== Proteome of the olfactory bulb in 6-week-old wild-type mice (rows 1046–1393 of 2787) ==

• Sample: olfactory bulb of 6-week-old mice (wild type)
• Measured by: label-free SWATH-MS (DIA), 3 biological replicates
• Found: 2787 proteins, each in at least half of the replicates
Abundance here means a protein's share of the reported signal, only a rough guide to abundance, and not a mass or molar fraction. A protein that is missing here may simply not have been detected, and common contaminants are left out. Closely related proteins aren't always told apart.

rank,gene_name,amount (ppm)
1046,Nrd1,140
1047,Safb,140
1048,Magi1,140
1049,Rad23b,140
1050,Rps24,140
1051,Bckdha,140
1052,Anxa2,140
1053,Copb1,140
1054,Eif3c,140
1055,Cuta,140
1056,Adgrl3,140
1057,Myg1,140
1058,Asah1,140
1059,Slc6a17,140
1060,Psmc1,140
1061,Rhoa,140
1062,Nit2,140
1063,Hcfc1,140
1064,Hsd17b11,130
1065,Add1,130
1066,Cops5,130
1067,Alad,130
1068,Apeh,130
1069,Zfyve1,130
1070,Dbt,130
1071,Tagln2,130
1072,Dclk2,130
1073,Dcps,130
1074,Rps3a,130
1075,Dlg2,130
1076,Sf3b1,130
1077,Caskin1,130
1078,Chchd6,130
1079,Arhgef7,130
1080,Psmd6,130
1081,Ggt7,130
1082,Mmut,130
1083,Mtcl3,130
1084,Atp1b2,130
1085,Ykt6,130
1086,Ap3m2,130
1087,Cryl1,130
1088,Rps15a,130
1089,Tsnax,130
1090,Usp7,130
1091,Eif3j2,130
1092,Nfu1,130
1093,Bsn,130
1094,Snrnp200,130
1095,Eif2s1,130
1096,Col12a1,130
1097,Hp,130
1098,Dhdh,130
1099,Ppm1a,130
1100,Ctnnd1,130
1101,Ndrg1,130
1102,Lancl1,130
1103,Psme1,130
1104,Elob,130
1105,Cryz,130
1106,Psmd9,130
1107,Pfdn5,130
1108,Wdr47,130
1109,Eif4g1,130
1110,Mtfp1,130
1111,Kars,130
1112,Sult4a1,130
1113,Vars1,130
1114,Palm,130
1115,Mtnd5,130
1116,Trappc3,130
1117,Snrpd2,130
1118,Cbx3,130
1119,Sf1,130
1120,Ewsr1,130
1121,Caprin1,120
1122,Hnrnpr,120
1123,Rps8,120
1124,Pcsk1n,120
1125,Pcyox1,120
1126,Elavl3,120
1127,Macroh2a2,120
1128,Septin6,120
1129,Ehd3,120
1130,Tomm40,120
1131,Gaa,120
1132,Srrt,120
1133,Clybl,120
1134,Pdia4,120
1135,Rap1gap2,120
1136,Rasa3,120
1137,Psd3,120
1138,Cat,120
1139,Txndc17,120
1140,Cbr2,120
1141,Aldh18a1,120
1142,Mtnd4,120
1143,Ndufs5,120
1144,Rpl12,120
1145,Sipa1l1,120
1146,Tjp1,120
1147,Fkbp3,120
1148,Gnpda2,120
1149,Plxnb2,120
1150,Sarnp,120
1151,Acad8,120
1152,Eps15l1,120
1153,Adgrl1,120
1154,Tceal5,120
1155,Qki,120
1156,Acadsb,120
1157,Lamc1,120
1158,Hnrnph3,120
1159,Nlgn2,120
1160,Acss1,120
1161,Pde4a,120
1162,Atl1,120
1163,Ddah2,120
1164,Fga,120
1165,H1-1,120
1166,Rab27b,120
1167,Dctn4,120
1168,Slc17a7,120
1169,Sec24b,120
1170,Tnpo3,120
1171,Ptgr3,120
1172,Hgs,120
1173,Nbea,120
1174,Gpm6b,120
1175,Vta1,120
1176,Agl,120
1177,Gna11,120
1178,Fdps,120
1179,Snx27,120
1180,Cul5,120
1181,Blvrb,120
1182,Slc6a1,120
1183,Pnmal2,120
1184,Lrrc59,120
1185,Nans,120
1186,Ppp2r5d,110
1187,Opcml,110
1188,Slc8a1,110
1189,Gsk3a,110
1190,Atp6v1g1,110
1191,Snrpa,110
1192,Phf24,110
1193,Snu13,110
1194,Rdx,110
1195,Cops3,110
1196,Pip4k2b,110
1197,Sparcl1,110
1198,Vps13c,110
1199,Ckap5,110
1200,Huwe1,110
1201,Fkbp2,110
1202,Myo18a,110
1203,Syngap1,110
1204,Nid1,110
1205,Tcea1,110
1206,Hsd17b8,110
1207,Lamb2,110
1208,Chmp4b,110
1209,Lcmt1,110
1210,Gpr158,110
1211,Nlgn3,110
1212,Cmas,110
1213,Pdcd5,110
1214,Lgalsl,110
1215,Ppp6c,110
1216,Gpx1,110
1217,Slc4a10,110
1218,Cfl2,110
1219,Shroom2,110
1220,Nomo1,110
1221,Api5,110
1222,Sephs1,110
1223,Vgf,110
1224,Impdh1,110
1225,Pbx1,110
1226,Hsd17b12,110
1227,Csde1,110
1228,Strap,110
1229,Rhob,110
1230,Hpcal1,110
1231,Mrpl12,110
1232,Vac14,110
1233,Scamp5,110
1234,Tpm4,110
1235,Dhrs1,110
1236,Cp,110
1237,Ezr,110
1238,Aimp1,110
1239,Slc4a1,110
1240,Ddx39a,110
1241,Nedd4,110
1242,Pdk2,110
1243,Q91V76,110
1244,Aldh4a1,110
1245,Ilf3,110
1246,Lrba,110
1247,Sarm1,110
1248,Mtx1,110
1249,Prkacb,110
1250,Vapb,110
1251,Msn,110
1252,Celf1,110
1253,Phpt1,110
1254,Gja1,110
1255,Mccc2,110
1256,Sugp2,110
1257,Cdv3,100
1258,Cfap36,100
1259,Reps1,100
1260,Strn,100
1261,Ddost,100
1262,Uba3,100
1263,Inpp4a,100
1264,Inpp5j,100
1265,Ube2i,100
1266,Ufd1,100
1267,Tmx2,100
1268,Lnpep,100
1269,Rps26,100
1270,Cpsf6,100
1271,Mup14,100
1272,Scfd1,100
1273,Tpr,100
1274,Fam169a,100
1275,Syn3,100
1276,Timm50,100
1277,Bcl2l13,100
1278,Pdxdc1,100
1279,Prkcb,100
1280,Nucb1,100
1281,G3bp2,100
1282,Mtarc2,100
1283,Etf1,100
1284,Hdlbp,100
1285,Prepl,100
1286,Tiprl,100
1287,Lzic,100
1288,Mapre3,100
1289,Ap3s2,100
1290,Capns1,100
1291,Bub3,100
1292,Map2k4,100
1293,Hexb,100
1294,Ahsg,100
1295,Celf2,100
1296,Prps1l3,100
1297,Txndc5,100
1298,Fam98b,100
1299,Wdr35,100
1300,Prkaca,100
1301,Rpn2,100
1302,Serpinh1,100
1303,Fn1,99
1304,Tbcd,99
1305,Gclc,99
1306,Syncrip,99
1307,Cplx2,99
1308,Gc,99
1309,Trap1,99
1310,Flna,99
1311,Echdc1,98
1312,Pip4k2a,98
1313,Hnrnpc,98
1314,Cbx1,98
1315,Farp1,98
1316,Pdap1,98
1317,Dnajc5,98
1318,Mtch1,98
1319,Copz1,98
1320,Rabep1,97
1321,Plaa,97
1322,Pmpca,97
1323,Arf6,97
1324,Apod,97
1325,Cyb5a,97
1326,Ptk2b,97
1327,Nln,96
1328,Stard10,96
1329,Snx6,96
1330,Ckm,96
1331,Ctnna1,96
1332,Myh14,96
1333,Fstl5,96
1334,Snx1,96
1335,Rab5a,95
1336,Ppfia2,95
1337,Abhd11,95
1338,Endod1,95
1339,Coq9,95
1340,Prune2,95
1341,Gsto1,95
1342,Map6d1,95
1343,Ddx3x,95
1344,Kcnj10,94
1345,Synpo,94
1346,Sgip1,94
1347,Slc44a2,94
1348,Afg3l2,94
1349,Mob4,94
1350,Prkce,94
1351,Col6a3,94
1352,Rpl11,93
1353,Uggt1,93
1354,Rtn3,93
1355,Lztfl1,93
1356,Galk1,93
1357,Wnk2,92
1358,Sf3b2,92
1359,Maob,92
1360,Nit1,92
1361,Ddx46,92
1362,Nudt2,92
1363,Rwdd1,92
1364,Rpl13,92
1365,Abhd12,92
1366,Arhgef2,91
1367,Aprt,91
1368,Lcp1,91
1369,Anxa7,91
1370,Pde6d,91
1371,Snrpa1,91
1372,Dhrs4,91
1373,Hapln1,91
1374,Ap3d1,91
1375,Ptpn11,90
1376,Rhot1,90
1377,Kif5c,90
1378,Nfs1,90
1379,Sh3glb1,90
1380,Timm8a1,90
1381,Cadm1,90
1382,Dpy30,90
1383,Gstz1,89
1384,Vwa8,89
1385,Sec23a,89
1386,Dusp3,89
1387,Ppm1g,89
1388,Ssbp1,89
1389,Grk2,89
1390,Wdr77,88
1391,Ndufb7,88
1392,Armc1,88
1393,Prune1,88